## Plasmodium berghei PBANKA_1346700 60S ribosomal protein L23, putative

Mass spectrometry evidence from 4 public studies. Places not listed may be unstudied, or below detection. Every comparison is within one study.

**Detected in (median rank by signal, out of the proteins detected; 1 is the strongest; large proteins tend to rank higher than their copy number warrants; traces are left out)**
- schizonts | #390 of 1800 (1 study)
- zygotes | #360 of 1200 (1 study)
- salivary gland (Anopheles gambiae with Plasmodium berghei) | #1500 of 3000 (1 study)

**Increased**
- salivary glands of adult female Anopheles gambiae mosquitoes | Plasmodium berghei infection vs uninfected | quantified only in P. berghei infected (n=3)

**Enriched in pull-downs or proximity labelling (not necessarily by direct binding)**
- anti-RFP pull-downs from Plasmodium berghei ANKA schizonts | mCherry-PP1c pull-down vs wild-type control pull-down | 2.1-fold (n=5)